**Canis lupus Proteasome 26S subunit, non-ATPase 3 (PSMD3) [E2QUY7]**

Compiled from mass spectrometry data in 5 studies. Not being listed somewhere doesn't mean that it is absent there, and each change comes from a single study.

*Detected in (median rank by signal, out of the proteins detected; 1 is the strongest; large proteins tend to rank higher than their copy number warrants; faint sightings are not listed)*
- mammary tumor	no. 540 of 2000 (1 study)
- endothelial colony-forming cells	no. 1200 of 7200 (1 study)
- MDCK cells (Canis lupus familiaris with Influenza A virus)	no. 790 of 1300 (1 study)
- SI-6 cells (Canis lupus familiaris with Influenza A virus)	no. 800 of 1300 (1 study)

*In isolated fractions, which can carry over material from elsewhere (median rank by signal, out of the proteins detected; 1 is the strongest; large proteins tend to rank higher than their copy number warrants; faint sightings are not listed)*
- dog uterine stromal cells, extracellular vesicles	no. 560 of 2200 (1 study)
- jejunum, mucus	no. 910 of 3500 (1 study)
- distal colon, mucus	no. 1000 of 3600 (1 study)